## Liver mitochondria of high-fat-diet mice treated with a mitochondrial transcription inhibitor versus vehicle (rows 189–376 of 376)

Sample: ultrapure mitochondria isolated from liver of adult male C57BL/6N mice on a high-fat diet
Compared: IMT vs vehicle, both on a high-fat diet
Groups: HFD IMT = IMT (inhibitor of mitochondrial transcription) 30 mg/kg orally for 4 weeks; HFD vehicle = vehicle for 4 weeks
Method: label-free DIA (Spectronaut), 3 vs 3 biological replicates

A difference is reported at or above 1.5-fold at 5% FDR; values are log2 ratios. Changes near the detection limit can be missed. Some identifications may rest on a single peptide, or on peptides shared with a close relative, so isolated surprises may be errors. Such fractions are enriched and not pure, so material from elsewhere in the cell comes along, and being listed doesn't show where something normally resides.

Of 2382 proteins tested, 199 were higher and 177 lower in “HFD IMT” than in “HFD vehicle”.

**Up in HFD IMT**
Adck5 Uncharacterized aarF domain-containing protein kinase 5 — +0.9, q=0.01
Pik3c2a Phosphatidylinositol 4-phosphate 3-kinase C2 domain-containing subunit alpha — +0.9, q=0.03
Stoml2 Stomatin-like protein 2, mitochondrial — +0.9, q=0.02
Smim12 Small integral membrane protein 12 — +0.8, q=0.04
Acot4 Peroxisomal succinyl-coenzyme A thioesterase — +0.8, q=0.01
Dguok Deoxyguanosine kinase, mitochondrial — +0.8, q=0.01
Trnt1 CCA tRNA nucleotidyltransferase 1, mitochondrial — +0.8, q=0.04
Fmc1 Protein FMC1 homolog — +0.8, q=0.02
Abcb7 Iron-sulfur clusters transporter ABCB7, mitochondrial — +0.8, q=0.02
Sdhaf2 Succinate dehydrogenase assembly factor 2, mitochondrial — +0.8, q=0.02
Hsdl2 Hydroxysteroid dehydrogenase-like protein 2 — +0.8, q=0.009
Coasy Bifunctional coenzyme A synthase — +0.8, q=0.02
Tsfm Elongation factor Ts, mitochondrial — +0.8, q=0.01
Mtfp1 Mitochondrial fission process protein 1 — +0.8, q=0.01
Nnt NAD(P) transhydrogenase, mitochondrial — +0.8, q=0.03
Fam210a Protein FAM210A — +0.8, q=0.01
Spg7 Mitochondrial inner membrane m-AAA protease component paraplegin — +0.8, q=0.03
Atpaf2 ATP synthase mitochondrial F1 complex assembly factor 2 — +0.8, q=0.01
Apool MICOS complex subunit Mic27 — +0.8, q=0.03
Elovl5 Very long chain fatty acid elongase 5 — +0.8, q=0.02
Rdh11 Retinol dehydrogenase 11 — +0.8, q=0.04
Ccdc127 Coiled-coil domain-containing protein 127 — +0.8, q=0.05
Mrm2 rRNA methyltransferase 2, mitochondrial — +0.8, q=0.04
Adhfe1 Hydroxyacid-oxoacid transhydrogenase, mitochondrial — +0.8, q=0.03
Alas1 5-aminolevulinate synthase, non-specific, mitochondrial — +0.8, q=0.02
Atad3a ATPase family AAA domain-containing protein 3A — +0.8, q=0.02
Afg3l2 Mitochondrial inner membrane m-AAA protease component AFG3L2 — +0.8, q=0.01
Atpaf1 ATP synthase mitochondrial F1 complex assembly factor 1 — +0.8, q=0.04
Dmac2l ATP synthase subunit s, mitochondrial — +0.8, q=0.01
Bco2 Carotenoid-cleaving dioxygenase, mitochondrial — +0.8, q=0.02
Micos10 MICOS complex subunit Mic10 — +0.8, q=0.04
Mpc1 Mitochondrial pyruvate carrier 1 — +0.8, q=0.02
Eci1 Enoyl-CoA delta isomerase 1, mitochondrial — +0.8, q=0.05
0610012G03Rik RIKEN cDNA 0610012G03 gene — +0.8, q=0.02
Golgb1 Golgi autoantigen, golgin subfamily b, macrogolgin 1 — +0.8, q=0.03
Phb2 Prohibitin-2 — +0.8, q=0.03
Phb1 Prohibitin 1 — +0.8, q=0.03
Vdac3 Non-selective voltage-gated ion channel VDAC3 — +0.8, q=0.02
Slc25a16 Solute carrier family 25 member 16 — +0.8, q=0.01
Rexo2 Oligoribonuclease, mitochondrial — +0.8, q=0.03
Hadhb Trifunctional enzyme subunit beta, mitochondrial — +0.8, q=0.03
Clybl Citramalyl-CoA lyase, mitochondrial — +0.8, q=0.01
Kyat3 Kynurenine--oxoglutarate transaminase 3 — +0.8, q=0.02
Apoo MICOS complex subunit Mic26 — +0.8, q=0.02
Sfxn2 Sideroflexin-2 — +0.8, q=0.01
Pnpla8 Calcium-independent phospholipase A2-gamma — +0.8, q=0.02
Sdha Succinate dehydrogenase [ubiquinone] flavoprotein subunit, mitochondrial — +0.8, q=0.03
Dnajc19 Mitochondrial import inner membrane translocase subunit TIM14 — +0.8, q=0.02
Bdh1 D-beta-hydroxybutyrate dehydrogenase, mitochondrial — +0.8, q=0.02
Tmem11 Transmembrane protein 11, mitochondrial — +0.8, q=0.02
Ech1 Delta(3,5)-Delta(2,4)-dienoyl-CoA isomerase, mitochondrial — +0.7, q=0.02
Suox Sulfite oxidase, mitochondrial — +0.7, q=0.03
Agk Acylglycerol kinase, mitochondrial — +0.7, q=0.02
Timm9 Mitochondrial import inner membrane translocase subunit Tim9 — +0.7, q=0.04
Vwa8 von Willebrand factor A domain-containing protein 8 — +0.7, q=0.01
Letm1 Mitochondrial proton/calcium exchanger protein — +0.7, q=0.02
Cycs Cytochrome c, somatic — +0.7, q=0.04
Mtres1 Mitochondrial transcription rescue factor 1 — +0.7, q=0.03
Acsf2 Medium-chain acyl-CoA ligase ACSF2, mitochondrial — +0.7, q=0.04
Romo1 Reactive oxygen species modulator 1 — +0.7, q=0.04
Hax1 HCLS1-associated protein X-1 — +0.7, q=0.04
Bckdhb 2-oxoisovalerate dehydrogenase subunit beta, mitochondrial — +0.7, q=0.03
Oma1 Metalloendopeptidase OMA1, mitochondrial — +0.7, q=0.03
Timm10b Mitochondrial import inner membrane translocase subunit Tim10 B — +0.7, q=0.05
Timm10 Mitochondrial import inner membrane translocase subunit Tim10 — +0.7, q=0.02
Immt MICOS complex subunit Mic60 — +0.7, q=0.04
Hsd17b7 3-keto-steroid reductase/17-beta-hydroxysteroid dehydrogenase 7 — +0.7, q=0.04
Lactb Serine beta-lactamase-like protein LACTB, mitochondrial — +0.7, q=0.02
Slc25a42 Mitochondrial coenzyme A transporter SLC25A42 — +0.7, q=0.04
Hadh Hydroxyacyl-coenzyme A dehydrogenase, mitochondrial — +0.7, q=0.04
Gpd2 Glycerol-3-phosphate dehydrogenase, mitochondrial — +0.7, q=0.03
Slc25a13 Electrogenic aspartate/glutamate antiporter SLC25A13, mitochondrial — +0.7, q=0.04
Acsl4 Long-chain-fatty-acid--CoA ligase 4 — +0.7, q=0.04
Dhcr24 Delta(24)-sterol reductase — +0.7, q=0.03
Rab24 Ras-related protein Rab-24 — +0.7, q=0.02
Slc25a1 Tricarboxylate transport protein, mitochondrial — +0.7, q=0.04
Hdhd2 Haloacid dehalogenase-like hydrolase domain-containing protein 2 — +0.7, q=0.03
Acadm Medium-chain specific acyl-CoA dehydrogenase, mitochondrial — +0.7, q=0.05
Prodh Proline dehydrogenase 1, mitochondrial — +0.7, q=0.04
Mtch2 Mitochondrial carrier homolog 2 — +0.7, q=0.05
Mtfr1l Mitochondrial fission regulator 1-like — +0.7, q=0.02
Sdhb Succinate dehydrogenase [ubiquinone] iron-sulfur subunit, mitochondrial — +0.7, q=0.04
Timm21 Mitochondrial import inner membrane translocase subunit Tim21 — +0.7, q=0.03
Acot13 Acyl-coenzyme A thioesterase 13 — +0.7, q=0.02
Tmem14c Transmembrane protein 14C — +0.7, q=0.01
Maoa Amine oxidase [flavin-containing] A — +0.7, q=0.04
Pmpca Mitochondrial-processing peptidase subunit alpha — +0.7, q=0.03
Prxl2a Peroxiredoxin-like 2A — +0.7, q=0.02
Ptges2 Prostaglandin E synthase 2 — +0.7, q=0.03
Slc25a11 Mitochondrial 2-oxoglutarate/malate carrier protein — +0.7, q=0.04
Etfb Electron transfer flavoprotein subunit beta — +0.7, q=0.04
Sirt3 NAD-dependent protein deacetylase sirtuin-3 — +0.7, q=0.03
Chchd3 MICOS complex subunit Mic19 — +0.6, q=0.05
Slc25a12 Electrogenic aspartate/glutamate antiporter SLC25A12, mitochondrial — +0.6, q=0.03
Dmac1 Distal membrane-arm assembly complex protein 1 — +0.6, q=0.03
Naxe NAD(P)H-hydrate epimerase — +0.6, q=0.03
Comtd1 Catechol O-methyltransferase domain-containing protein 1 — +0.6, q=0.04
Ugt1a9 UDP-glucuronosyltransferase 1A9 — +0.6, q=0.03
Ptpmt1 Phosphatidylglycerophosphatase and protein-tyrosine phosphatase 1 — +0.6, q=0.05
Mthfs 5-formyltetrahydrofolate cyclo-ligase — +0.6, q=0.04
Antkmt Adenine nucleotide translocase lysine N-methyltransferase — +0.6, q=0.05
Maob Amine oxidase [flavin-containing] B — +0.6, q=0.04
Lyrm4 LYR motif-containing protein 4 — +0.6, q=0.02
Bcs1l Mitochondrial chaperone BCS1 — +0.6, q=0.03
Htatip2 Protein HTATIP2 — +0.6, q=0.04

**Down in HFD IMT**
Ndufa12 NADH dehydrogenase [ubiquinone] 1 alpha subcomplex subunit 12 — -1.7, q=0.0001
Mtco1 Cytochrome c oxidase subunit 1 — -1.7, q=0.0001
Coa5 Cytochrome c oxidase assembly factor 5 — -1.7, q=0.008
Mrps12 Small ribosomal subunit protein uS12m — -1.7, q=0.002
Mrps28 Small ribosomal subunit protein bS1m — -1.7, q=0.0005
Ece1 Endothelin-converting enzyme 1 — -1.7, q=0.04
Ndufb4 NADH dehydrogenase [ubiquinone] 1 beta subcomplex subunit 4 — -1.7, q=0.0002
Ndufb9 NADH dehydrogenase [ubiquinone] 1 beta subcomplex subunit 9 — -1.6, q=0.0002
Ndufs1 NADH-ubiquinone oxidoreductase 75 kDa subunit, mitochondrial — -1.6, q=0.0002
Ndufa6 NADH dehydrogenase [ubiquinone] 1 alpha subcomplex subunit 6 — -1.6, q=0.0001
Ndufa3 NADH dehydrogenase [ubiquinone] 1 alpha subcomplex subunit 3 — -1.6, q=0.0004
Mrps31 Small ribosomal subunit protein mS31 — -1.6, q=0.0008
Ndufc2 NADH dehydrogenase [ubiquinone] 1 subunit C2 — -1.6, q=0.0001
Ndufa7 NADH dehydrogenase [ubiquinone] 1 alpha subcomplex subunit 7 — -1.6, q=0.0002
Tmem126b Complex I assembly factor TMEM126B, mitochondrial — -1.6, q=0.0007
Ndufs4 NADH dehydrogenase [ubiquinone] iron-sulfur protein 4, mitochondrial — -1.6, q=0.0006
Ndufv1 NADH dehydrogenase [ubiquinone] flavoprotein 1, mitochondrial — -1.6, q=0.0003
Ndufb7 NADH dehydrogenase [ubiquinone] 1 beta subcomplex subunit 7 — -1.6, q=0.0005
Scd1 Acyl-CoA desaturase 1 — -1.6, q=0.009
Ap1m2 AP-1 complex subunit mu-2 — -1.6, q=0.0004
Ndufa4 Cytochrome c oxidase subunit NDUFA4 — -1.5, q=0.0003
Pth2 Tuberoinfundibular peptide of 39 residues — -1.5, q=0.0004
Mrpl21 Large ribosomal subunit protein bL21m — -1.5, q=0.008
Cox7a1 Cytochrome c oxidase subunit 7A1, mitochondrial — -1.5, q=0.004
Ndufs6 NADH dehydrogenase [ubiquinone] iron-sulfur protein 6, mitochondrial — -1.5, q=0.001
Mrpl58 Large ribosomal subunit protein mL62 — -1.5, q=0.0006
Tfam Transcription factor A, mitochondrial — -1.5, q=0.0006
Ndufb3 NADH dehydrogenase [ubiquinone] 1 beta subcomplex subunit 3 — -1.5, q=0.0003
Mtnd1 NADH-ubiquinone oxidoreductase chain 1 — -1.4, q=0.004
Ndufa11 NADH dehydrogenase [ubiquinone] 1 alpha subcomplex subunit 11 — -1.4, q=0.002
Mrpl37 Large ribosomal subunit protein mL37 — -1.3, q=0.002
Sec14l4 SEC14-like protein 4 — -1.3, q=0.002
Alas2 5-aminolevulinate synthase, erythroid-specific, mitochondrial — -1.3, q=0.03
Mrpl10 Large ribosomal subunit protein uL10m — -1.3, q=0.005
Mrps34 Small ribosomal subunit protein mS34 — -1.2, q=0.0006
C5 Complement C5 — -1.2, q=0.05
Uqcrb Cytochrome b-c1 complex subunit 7 — -1.2, q=0.001
Ndufs7 NADH dehydrogenase [ubiquinone] iron-sulfur protein 7, mitochondrial — -1.2, q=0.001
Ndufs3 NADH dehydrogenase [ubiquinone] iron-sulfur protein 3, mitochondrial — -1.2, q=0.0006
Ndufa9 NADH dehydrogenase [ubiquinone] 1 alpha subcomplex subunit 9, mitochondrial — -1.2, q=0.005
Ndufs8 NADH dehydrogenase [ubiquinone] iron-sulfur protein 8, mitochondrial — -1.2, q=0.001
Tufm Elongation factor Tu, mitochondrial — -1.2, q=0.003
Ndufb5 NADH dehydrogenase [ubiquinone] 1 beta subcomplex subunit 5, mitochondrial — -1.1, q=0.001
Igha Immunoglobulin heavy constant alpha — -1.1, q=0.03
Uqcrq Cytochrome b-c1 complex subunit 8 — -1.1, q=0.002
Uqcrc2 Cytochrome b-c1 complex subunit 2, mitochondrial — -1.1, q=0.003
Ndufa2 NADH dehydrogenase [ubiquinone] 1 alpha subcomplex subunit 2 — -1.1, q=0.002
Ndufb11 NADH dehydrogenase [ubiquinone] 1 beta subcomplex subunit 11, mitochondrial — -1.1, q=0.01
Uqcrc1 Cytochrome b-c1 complex subunit 1, mitochondrial — -1.1, q=0.003
Ndufb10 NADH dehydrogenase [ubiquinone] 1 beta subcomplex subunit 10 — -1.1, q=0.001
Mup20 Major urinary protein 20 — -1.1, q=0.01
Ndufs2 NADH dehydrogenase [ubiquinone] iron-sulfur protein 2, mitochondrial — -1.0, q=0.003
Rars2 Probable arginine--tRNA ligase, mitochondrial — -1.0, q=0.007
Ndufa5 NADH dehydrogenase [ubiquinone] 1 alpha subcomplex subunit 5 — -1.0, q=0.003
Hamp2/Hamp Hepcidin-2 — -1.0, q=0.04
Anxa6 Annexin — -1.0, q=0.02
Sdf2l1 Stromal cell-derived factor 2-like protein 1 — -0.9, q=0.008
Uqcrfs1 Cytochrome b-c1 complex subunit Rieske, mitochondrial — -0.9, q=0.007
Coq7 NADPH-dependent 3-demethoxyubiquinone 3-hydroxylase, mitochondrial — -0.9, q=0.007
Cyp2f2 Cytochrome P450 2F2 — -0.9, q=0.03
Apoe Apolipoprotein E — -0.8, q=0.02
Gm2a Ganglioside GM2 activator — -0.8, q=0.02
Ecsit Evolutionarily conserved signaling intermediate in Toll pathway, mitochondrial — -0.8, q=0.02
Cltc Clathrin heavy chain 1 — -0.8, q=0.02
Gls2 Glutaminase liver isoform, mitochondrial — -0.8, q=0.006
Coq3 Ubiquinone biosynthesis O-methyltransferase, mitochondrial — -0.8, q=0.01
Coq6 Ubiquinone biosynthesis monooxygenase COQ6, mitochondrial — -0.8, q=0.008
Scarb1 Scavenger receptor class B member 1 — -0.8, q=0.03
Ftl1 Ferritin — -0.8, q=0.01
Psma5 Proteasome subunit alpha type-5 — -0.8, q=0.04
Apoh Beta-2-glycoprotein 1 — -0.8, q=0.02
Ggcx Vitamin K-dependent gamma-carboxylase — -0.8, q=0.02
Ndufaf1 Complex I intermediate-associated protein 30, mitochondrial — -0.8, q=0.02
Ero1b ERO1-like protein beta — -0.7, q=0.03
Myh9 Myosin-9 — -0.7, q=0.05
Ndufa8 NADH dehydrogenase [ubiquinone] 1 alpha subcomplex subunit 8 — -0.7, q=0.02
Cyp3a25 Cytochrome P450 3A25 — -0.7, q=0.03
Mrpl12 Large ribosomal subunit protein bL12m — -0.7, q=0.03
Stom Stomatin — -0.7, q=0.04
Manf Mesencephalic astrocyte-derived neurotrophic factor — -0.6, q=0.04
Cmc1 COX assembly mitochondrial protein homolog — -0.6, q=0.02
Clu Clusterin — -0.6, q=0.04
Mug2 Murinoglobulin-2 — -0.6, q=0.04